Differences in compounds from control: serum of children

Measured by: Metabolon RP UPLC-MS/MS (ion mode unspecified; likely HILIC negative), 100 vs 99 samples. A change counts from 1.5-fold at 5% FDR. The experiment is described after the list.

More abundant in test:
{"metabolite": "Hydantoin-5-propionic acid", "fold change": "3.7-fold", "replicates agreeing": "92/97"}
{"metabolite": "2-Oxobutyric acid", "fold change": "2.8-fold", "replicates agreeing": "83/95"}
{"metabolite": "2-Hydroxybutyric acid or 2-Hydroxyisobutyric acid", "fold change": "2.2-fold", "replicates agreeing": "80/100"}
{"metabolite": "Phenylpyruvic acid", "fold change": "1.9-fold", "replicates agreeing": "90/100"}
{"metabolite": "2-Hydroxyisovaleric acid", "fold change": "1.7-fold", "replicates agreeing": "89/100"}
{"metabolite": "Succinimide", "fold change": "1.5-fold", "replicates agreeing": "90/100"}

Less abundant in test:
{"molecule": "Sebacic acid", "fold change": "17-fold", "replicates agreeing": "97/100"}
{"molecule": "Suberic acid", "fold change": "12-fold", "replicates agreeing": "99/100"}
{"molecule": "Pimelic acid", "fold change": "6.3-fold", "replicates agreeing": "45/46"}
{"molecule": "Threonic acid", "fold change": "3.4-fold", "replicates agreeing": "92/100"}
{"molecule": "Glutaric acid", "fold change": "3.2-fold", "replicates agreeing": "92/100"}
{"molecule": "2,3-Dihydroxyisovaleric acid", "fold change": "1.8-fold", "replicates agreeing": "66/79"}
{"molecule": "2-Hydroxyadipic acid", "fold change": "1.7-fold", "replicates agreeing": "42/55"}
{"molecule": "Glyceric acid", "fold change": "1.6-fold", "replicates agreeing": "97/100"}
{"molecule": "LPA 20:4", "fold change": "1.5-fold", "replicates agreeing": "80/100"}

What differed: Plasmodium falciparum malaria vs before infection. Serum was drawn from children aged 2 to 12 in a rural malaria-endemic area of Burkina Faso. Each child was sampled once while free of infection and again during a later Plasmodium falciparum blood-stage infection, and the extracts were profiled by untargeted liquid chromatography–mass spectrometry. In the blood stage the parasite multiplies inside red blood cells, and the resulting fever and inflammation can alter host amino acid, energy and lipid metabolism.

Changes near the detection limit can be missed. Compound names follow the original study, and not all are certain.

During infection, 2-oxobutyrate and 2-hydroxybutyrate (not distinguished from 2-hydroxyisobutyrate) rise together; 2-oxobutyrate comes from threonine and methionine breakdown, is reduced to 2-hydroxybutyrate, and both increase when glutathione synthesis is stepped up under oxidative stress. Phenylpyruvate, the transamination product of phenylalanine, and the histidine breakdown product hydantoin-5-propionate are also higher, while the medium-chain dicarboxylic acids sebacate, suberate and pimelate fall steeply. Because the two samples from each child were taken at different times, differences in season or diet between the two collections may contribute to some changes.